## RRP1B (Ribosomal RNA processing protein 1 homolog B) in Homo sapiens [Q14684] (entries 1 to 287 of 863)

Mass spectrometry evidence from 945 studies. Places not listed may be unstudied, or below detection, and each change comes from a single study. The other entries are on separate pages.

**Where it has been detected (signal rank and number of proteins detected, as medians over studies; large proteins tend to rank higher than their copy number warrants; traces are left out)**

Flp-In T-REx 293 cells: #300 of 8300 (1 study)
293T cells (Homo sapiens with Severe acute respiratory syndrome coronavirus 2): #360 of 7600 (1 study)
CHP-212 cells: #260 of 1900 (1 study)
RC-K8 cells: #540 of 7800 (1 study)
embryonic stem cells: #580 of 7100 (6 studies, 360 to 1200)
KYSE-270 cells: #640 of 8300 (1 study)
SW480 and SW620 cells: #430 of 3700 (1 study)
LS180 cells: #770 of 11000 (1 study)
D283 Med cells: #740 of 9600 (1 study)
SET-2 cells: #600 of 5900 (1 study)
T-REx-293 cells: #670 of 7100 (2 studies, 480 to 850)
SF188 cells: #420 of 2800 (1 study)
UT-7 cells: #610 of 5900 (1 study)
fibroblasts (Homo sapiens with Human betaherpesvirus 5): #660 of 6900 (1 study)
JJN-3 cells: #780 of 8400 (1 study)
MDA-MB-231-LM2 cells: #640 of 5600 (1 study)
HepAD38 cells: #570 of 4400 (1 study)
Huh7 cells (Homo sapiens with MERS coronavirus): #730 of 6900 (1 study)
SK-N-BE(2) cells (Homo sapiens with Human alphaherpesvirus 3): #670 of 5600 (1 study)
451Lu cells: #580 of 4000 (1 study)
1321N1 cells: #970 of 11000 (1 study)
osteosarcoma cells: #800 of 7100 (1 study)
GP2d cells: #760 of 6200 (1 study)
MEL202 R625G-DEG cells: #870 of 7900 (1 study)
prostate tumor orthograft (Homo sapiens with Mus musculus): #540 of 3000 (1 study)
293T cells: #740 of 5400 (2 studies, 340 to 1100)
cultured breast cell line: #840 of 6900 (1 study)
prostate cancer cells: #860 of 7100 (3 studies, 480 to 2000)
SeAx cells: #610 of 3500 (1 study)
A549-ACE2 cells: #790 of 5700 (3 studies, 720 to 2600)
HaCaT cells (Homo sapiens with Human alphaherpesvirus 1): #800 of 5800 (1 study)
hESC-derived organoids: #890 of 7200 (1 study)
RKO cells: #780 of 5200 (9 studies, middle half 670 to 990)
A549-ACE2 cells (Homo sapiens with Severe acute respiratory syndrome coronavirus 2): #810 of 5700 (3 studies, 680 to 2500)
embryoid bodies: #920 of 7200 (1 study)
urothelial tumoroids: #670 of 3800 (1 study)
SEM cells: #980 of 8100 (1 study)
MDA-MB-468 cells: #860 of 6200 (4 studies, 480 to 1200)
SU.86.86 cells: #990 of 7900 (1 study)
HEK293T cells (Homo sapiens with Human immunodeficiency virus 1): #330 of 880 (1 study)
pluripotent stem cells: #840 of 5600 (1 study)
NALM-6 cells: #1000 of 8100 (1 study)
Flp-In 293 cells: #990 of 7700 (1 study)
SUIT-2.028 cells: #480 of 1700 (1 study)
KG-1 cells: #890 of 6000 (1 study)
HEK293 cells: #890 of 5900 (47 studies, middle half 640 to 1100)
induced pluripotent stem cells: #980 of 7000 (20 studies, middle half 780 to 1100)
MDA-MB-435 cells: #540 of 2000 (1 study)
KMS-34 cells: #820 of 4700 (1 study)
NCI-H929 cells: #1100 of 8500 (1 study)
iPSC-derived cardiac cells: #990 of 6800 (1 study)
NT2-D1 cells: #840 of 4800 (1 study)
SNU-C5 cells (Homo sapiens with Escherichia coli): #1200 of 9100 (1 study)
U937 cells: #940 of 5800 (5 studies, 760 to 1800)
THP-1 macrophages (Homo sapiens with Vaccinia virus): #1000 of 7200 (1 study)
KM12 cells: #920 of 5500 (2 studies, 640 to 1200)
HEK293T cells: #900 of 5300 (46 studies, middle half 690 to 1200)
KCNR cells: #1200 of 8700 (1 study)
Huh7 cells (Homo sapiens with Severe acute respiratory syndrome coronavirus 2): #960 of 5900 (2 studies, 680 to 1200)
cultured cancer cells: #1100 of 8300 (1 study)
HAP1 cells: #1000 of 7000 (12 studies, middle half 580 to 1300)
neuroblastoma cells: #650 of 2700 (2 studies, 550 to 750)
urothelial cells: #1100 of 7500 (1 study)
KBM-7 cells: #1100 of 7500 (1 study)
MD55A3 cells: #1100 of 7700 (1 study)
trophectoderm-like cells: #1200 of 8600 (1 study)
VL-17A cells: #1000 of 6100 (1 study)
SW480 cells: #1000 of 6700 (8 studies, middle half 800 to 1300)
LM2 cells: #1100 of 7400 (1 study)
SaOS-2 cells: #950 of 5400 (2 studies, 790 to 1100)
Huh7 cells (Homo sapiens with SARS coronavirus): #1000 of 6500 (1 study)
BE(2)-C cells: #960 of 5400 (2 studies, 910 to 1000)
HL-60 cells: #890 of 4600 (6 studies, 420 to 1200)
PSN1 cells: #1200 of 8900 (1 study)
SUM159PT cells: #980 of 5600 (6 studies, 680 to 2100)
bone marrow mesenchymal stem cells: #1100 of 7100 (1 study)
N/TERT-1 keratinocytes: #1100 of 6900 (1 study)
MOLT-4 cells: #980 of 5600 (2 studies, 920 to 1000)
T2 cells: #910 of 4700 (1 study)
Hep3B2.1-7 cells: #1100 of 6600 (1 study)
SKOV3-IP1 cells: #1100 of 6300 (1 study)
KM12L4a cells: #1000 of 5600 (1 study)
SK-N-BE(2)-C cells: #920 of 4700 (1 study)
A549 cells (Homo sapiens with Simian adenovirus Y25 with Severe acute respiratory syndrome coronavirus 2): #1100 of 6400 (1 study)
HCT116 cells: #980 of 5300 (33 studies, middle half 850 to 1300)
pancreatic cancer cells: #1100 of 6300 (3 studies, 740 to 2200)
Expi293F cells: #790 of 3400 (1 study)
urothelial cells (Homo sapiens with BK polyomavirus): #1200 of 7500 (1 study)
urothelial tumor cells: #830 of 3700 (1 study)
HEK293 Flp-In cells: #1200 of 8400 (1 study)
RD cells (Homo sapiens with Enterovirus A71): #700 of 2600 (1 study)
H9 embryonic stem cells: #920 of 4600 (1 study)
giant cell tumor of bone cells: #1100 of 7000 (1 study)
SK-MEL-28 cells: #1100 of 7000 (2 studies, 1100 to 1200)
Patu-T cells: #720 of 2800 (1 study)
U1 cells (Homo sapiens with Human immunodeficiency virus 1): #1100 of 6400 (1 study)
SIG-M5 cells: #1100 of 5800 (1 study)
OCI-Ly1 cells: #1200 of 7900 (1 study)
Mono-Mac-6 cells: #1100 of 6000 (1 study)
PLB-985 cells: #1100 of 5900 (1 study)
SNU-C5 cells: #1200 of 8000 (1 study)
A549 cells (Homo sapiens with Human adenovirus C serotype 5): #1100 of 5600 (1 study)
OMM2.3 cells: #810 of 3300 (1 study)
SW620 cells: #1100 of 6500 (5 studies, 880 to 1600)
RS4;11 cells: #1100 of 5800 (1 study)
Jurkat cells: #1100 of 6200 (17 studies, middle half 990 to 1500)
KG-1a cells: #1100 of 6000 (1 study)
C-28/I2 cells: #900 of 3800 (1 study)
A-498 cells: #1100 of 5300 (2 studies, 870 to 1300)
JeKo-1 cells: #1100 of 5500 (1 study)
HEL92.1.7 cells: #1100 of 5800 (1 study)
tumor pericytes: #1100 of 5600 (1 study)
Huh7 cells: #1300 of 7300 (10 studies, middle half 1200 to 1900)
gastric cancer cell lines: #1300 of 7500 (1 study)
SNU-423 cells: #1200 of 6600 (1 study)
lymphoma cell lines: #1400 of 9100 (1 study)
TIG-3 cells: #1200 of 6700 (1 study)
NT2 cells: #1200 of 6100 (2 studies, 900 to 1400)
SK-BR-3 cells: #1100 of 5700 (2 studies, 820 to 1400)
cancer cell lines: #1300 of 6900 (2 studies, 980 to 1600)
LUHMES cells: #1100 of 4700 (2 studies, 970 to 1100)
MM6 cells: #1200 of 5900 (1 study)
SK-N-BE(2) cells: #1300 of 6600 (2 studies, 540 to 2000)
iPSC-derived neural cells: #1400 of 8300 (1 study)
CD34+ hematopoietic stem/progenitor cells: #1300 of 7000 (1 study)
A673 cells: #1200 of 5900 (2 studies, 930 to 1500)
HD-MB03 cells: #1000 of 4300 (2 studies, 870 to 1200)
HT-29 cells: #1300 of 7100 (6 studies, 1100 to 2700)
A549-hACE2 cells: #1300 of 6700 (1 study)
Kasumi-1 cells: #1100 of 5000 (2 studies, 910 to 1300)
A2780 cells: #1400 of 7300 (3 studies, 1200 to 1800)
A549-hACE2 cells (Homo sapiens with Severe acute respiratory syndrome coronavirus 2): #1300 of 6700 (1 study)
NBL-S cells: #1000 of 3900 (1 study)
ovarian clear cell carcinoma cells: #1300 of 6100 (1 study)
HEK293T cells (Homo sapiens with Human immunodeficiency virus 2): #480 of 890 (1 study)
T24 cells: #1200 of 5700 (3 studies, 760 to 2500)
mesenchymal stem cells: #1300 of 6900 (2 studies, 840 to 1900)
neural progenitor cells: #1300 of 6500 (4 studies, 1100 to 1400)
OCI-AML5 cells: #1200 of 5900 (1 study)
LP-1 cells: #1500 of 8100 (1 study)
OV231 cells: #1400 of 7200 (1 study)
NB4 cells: #1300 of 6000 (1 study)
hTERT RPE-1 cells: #1400 of 7100 (3 studies, 1400 to 2400)
DLD-1 cells: #1000 of 3800 (9 studies, middle half 940 to 1800)
iPSC-derived midbrain progenitor cells: #1400 of 6700 (1 study)
OVCAR-3 cells: #1600 of 8700 (2 studies, 1400 to 1700)
HUVEC-CS cells: #1300 of 5900 (1 study)
osteoblasts: #1400 of 7100 (1 study)
induced hepatocytes: #1300 of 5900 (1 study)
lymphoblastoid cells: #1000 of 3600 (2 studies, 740 to 1300)
MIA PaCa-2 cells: #1200 of 5200 (11 studies, middle half 820 to 1400)
PNT1A cells: #1200 of 5300 (1 study)
fibroblasts (Homo sapiens with Murine respirovirus): #1500 of 7300 (1 study)
RPMI-8226 cells: #1400 of 6200 (2 studies, 1100 to 1600)
HMC3 cells: #1500 of 8100 (2 studies, 1500 to 1600)
ME-1 cells: #1300 of 5800 (1 study)
LS174T cells: #1200 of 4700 (2 studies)
fibroblasts: #1500 of 7300 (3 studies, 1100 to 1500)
neural stem cells: #1600 of 8400 (2 studies, 1100 to 2100)
iPSC-derived neuronal cells: #1500 of 7600 (1 study)
SCC13 cells: #1200 of 4400 (1 study)
HEK293T cells (Homo sapiens with Severe acute respiratory syndrome coronavirus 2): #1300 of 5200 (1 study)
MOLT-16 cells: #1000 of 3400 (1 study)
PC-3 cells: #1400 of 6600 (8 studies, middle half 1100 to 1800)
H460 cells: #1200 of 4800 (2 studies, 970 to 1500)
P12-ICHIKAWA cells: #1000 of 3300 (1 study)
A431 cells: #1600 of 8000 (2 studies, 1000 to 2200)
iPS cells: #1100 of 3800 (4 studies, 970 to 1400)
SH-SY5Y cells: #1500 of 7300 (14 studies, middle half 1400 to 1800)
KM12C cells: #1500 of 6800 (1 study)
Caco-2 cells (Homo sapiens with Severe acute respiratory syndrome coronavirus 2): #1300 of 5100 (4 studies, 1100 to 1500)
Burkitt lymphoma tumor: #1200 of 4900 (1 study)
CD8+ CAR-T cells: #1400 of 6400 (1 study)
1411H cells: #820 of 2100 (1 study)
RH36 cells: #1200 of 4300 (1 study)
K029A cells: #1500 of 6600 (1 study)
CCRF-CEM cells: #1100 of 3600 (1 study)
HPB-ALL cells: #1000 of 3200 (1 study)
MEG-01 cells: #1600 of 7300 (2 studies, 1300 to 1900)
A549 cells (Homo sapiens with Influenza A virus): #1600 of 7100 (4 studies, 470 to 3500)
MAST109 cells: #1700 of 8700 (1 study)
articular chondrocytes: #1600 of 7200 (1 study)
RD cells: #1600 of 7700 (2 studies, 1100 to 2200)
NCI-H1568 cells: #1600 of 7200 (1 study)
naive pluripotent stem cells: #1200 of 4300 (1 study)
MO3.13 cells: #800 of 1800 (4 studies, 610 to 960)
renal proximal tubular epithelial cells: #1600 of 7500 (1 study)
ACHN cells: #1100 of 3400 (1 study)
BT-20 cells: #1700 of 8100 (1 study)
SU-DIPGXIII cells: #960 of 2600 (1 study)
renal proximal tubular epithelial cells (Homo sapiens with BK polyomavirus): #1600 of 7500 (1 study)
colon cancer cells: #1500 of 6100 (1 study)
A549 cells (Homo sapiens with Influenza B virus): #1400 of 5300 (1 study)
KM12SM cells: #1500 of 6700 (1 study)
HEL cells: #1400 of 5500 (1 study)
SW48 cells: #1100 of 3400 (1 study)
U-87 MG cells: #1600 of 7400 (3 studies, 1200 to 1800)
HFFF-TERT fibroblasts (Homo sapiens with Human betaherpesvirus 5): #1600 of 7000 (2 studies, 1400 to 1800)
ERα-CALUX cells: #1300 of 4700 (1 study)
aortic smooth muscle cells: #1400 of 5300 (1 study)
OCI-AML2 cells: #1500 of 6100 (1 study)
CD4+ T cells: #1400 of 5200 (4 studies, 410 to 2000)
22Rv1 cells: #1400 of 5100 (9 studies, middle half 1300 to 2500)
NCI-H23 cells: #1400 of 5400 (2 studies, 1200 to 1600)
SD-1 cells: #1500 of 5700 (1 study)
C1R cells: #920 of 2200 (1 study)
LNCaP AI cells: #1600 of 6700 (1 study)
luminal progenitor cells: #1500 of 5800 (1 study)
ML-2 cells: #1500 of 5800 (1 study)
ChiPS4 cells: #1200 of 3900 (1 study)
SKM-1 cells: #1500 of 6000 (1 study)
TEX cells: #1600 of 6800 (1 study)
stem cell-derived cerebral organoids: #1500 of 5600 (1 study)
U2OS cells: #1400 of 5200 (18 studies, middle half 1100 to 2000)
HMy2.C1R cells: #1700 of 7700 (1 study)
PEER cells: #1100 of 3400 (1 study)
OVCAR-8 cells: #1600 of 6300 (2 studies, 830 to 2300)
K562 cells: #1500 of 6000 (22 studies, middle half 1100 to 1900)
MCF10A cells: #1500 of 6000 (8 studies, middle half 1200 to 1600)
JHOC-5 cells: #1700 of 6900 (2 studies, 890 to 2400)
OCI cells: #1100 of 2900 (1 study)
HFFF2 cells (Homo sapiens with Human betaherpesvirus 5): #1600 of 6800 (1 study)
NB1 cells: #1800 of 8300 (2 studies, 1400 to 2200)
Ewing sarcoma xenograft tumors (Homo sapiens with Mus musculus): #1500 of 5600 (1 study)
EOL-1 cells: #1500 of 5900 (1 study)
LNCaP-abl cells: #880 of 1900 (1 study)
Ramos cells: #1400 of 4500 (5 studies, 820 to 1800)
hematopoietic stem cells: #1200 of 3500 (1 study)
IGROV1 cells: #1500 of 5200 (1 study)
Caki-1 cells: #1200 of 3400 (1 study)
H1688 cells: #980 of 2200 (1 study)
A375 cells: #1600 of 6000 (13 studies, middle half 1300 to 1800)
SK-MEL-147 cells: #1900 of 8000 (1 study)
HBEC3-KT cells: #1400 of 4600 (1 study)
PL-21 cells: #1600 of 5700 (1 study)
peripheral blood AML blasts: #1600 of 5500 (1 study)
ES-2 cells: #1500 of 4800 (1 study)
WM239A cells: #1800 of 7200 (1 study)
foreskin fibroblasts: #1800 of 7200 (1 study)
CuFi-5 cells: #1300 of 3700 (1 study)
MelJuSo cells: #1500 of 5000 (2 studies, 1400 to 1600)
HSB-2 cells: #1200 of 3300 (1 study)
ACH-3P cells: #1100 of 2600 (1 study)
B-ALL cells: #920 of 1800 (1 study)
EA.hy926 cells: #1900 of 7900 (2 studies, 1600 to 2200)
LM3 cells: #1600 of 5300 (1 study)
peripheral blood leukemia cells: #1600 of 5600 (3 studies, 1600 to 1900)
HK-2 cells (Homo sapiens with Severe acute respiratory syndrome coronavirus 2): #1400 of 4300 (1 study)
ECRF24 cells: #1300 of 3300 (1 study)
PEO1 cells: #1700 of 6300 (1 study)
Caki-2 cells: #1300 of 3300 (1 study)
T cells: #1500 of 4400 (5 studies, 920 to 2700)
low-grade serous ovarian carcinoma cell lines: #1600 of 5500 (1 study)
AMO-1 cells: #1400 of 3900 (2 studies, 620 to 2200)
induced neurons: #1800 of 6700 (4 studies, 1800 to 1900)
SK-MEL-2 cells: #1800 of 6600 (1 study)
low-grade serous ovarian cancer cells: #1300 of 3400 (1 study)
DU145 cells: #1800 of 6200 (2 studies, 1600 to 1900)
786-O cells: #1000 of 2200 (1 study)
kidney tubular epithelial cells: #2200 of 9200 (1 study)
iPSC-derived cardiomyocytes: #1700 of 6000 (5 studies, 1400 to 3700)
QBI-293 cells: #1900 of 7000 (1 study)
mobilized peripheral blood CD34+ cells: #2100 of 8300 (1 study)
MOLM-13 cells: #1600 of 4800 (4 studies, 800 to 2100)
HepG2 cells: #1800 of 6400 (18 studies, middle half 1300 to 2300)
1BR3-hTERT cells: #2000 of 7400 (1 study)
OKF6/TERT1 cells: #1500 of 4100 (1 study)
NIH:OVCAR-3 cells: #1600 of 4900 (1 study)
HCCLM3 cells: #1800 of 5800 (1 study)
HPNE cells: #1600 of 4900 (1 study)
iPSC-derived cardioids: #1600 of 4600 (1 study)
LPS141 cells: #1900 of 6600 (1 study)
Ishikawa cells: #1900 of 6800 (1 study)
LOUCY cells: #1400 of 3600 (1 study)
ALL-SIL cells: #1300 of 3300 (1 study)
LS1034 cells: #2000 of 7900 (1 study)
A549 cells: #1800 of 6300 (25 studies, middle half 1400 to 2100)
NLF cells: #1400 of 3600 (1 study)
WPMY-1 cells: #1300 of 3100 (1 study)
Merkel cell carcinoma xenograft tumor (Homo sapiens with Mus musculus): #2400 of 11000 (1 study)
DAOY cells: #1800 of 5900 (2 studies, 1600 to 2000)
MCF7 and T47D cells: #2000 of 7400 (1 study)
HCT-15 cells: #1700 of 5400 (1 study)
glioblastoma cells: #2000 of 7200 (3 studies, 1300 to 4600)
NCI-H2030 cells: #1800 of 5600 (2 studies, 1200 to 2300)
Calu-3 cells (Homo sapiens with Severe acute respiratory syndrome coronavirus 2): #2000 of 7400 (3 studies, 1300 to 3400)
MDA-MB-231 cells: #1700 of 5000 (28 studies, middle half 1300 to 2100)